## Macaca fascicularis CORO2B (Coronin)

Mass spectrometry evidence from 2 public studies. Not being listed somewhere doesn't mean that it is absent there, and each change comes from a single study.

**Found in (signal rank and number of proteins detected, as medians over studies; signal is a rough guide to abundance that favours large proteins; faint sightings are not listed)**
• cerebral cortex	rank 1200 of 5300 (1 study)
• spinal cord	rank 1400 of 5200 (1 study)

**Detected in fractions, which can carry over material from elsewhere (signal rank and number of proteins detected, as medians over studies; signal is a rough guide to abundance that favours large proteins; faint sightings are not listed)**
• cerebral cortex, synaptosomes	rank 1500 of 7900 (1 study)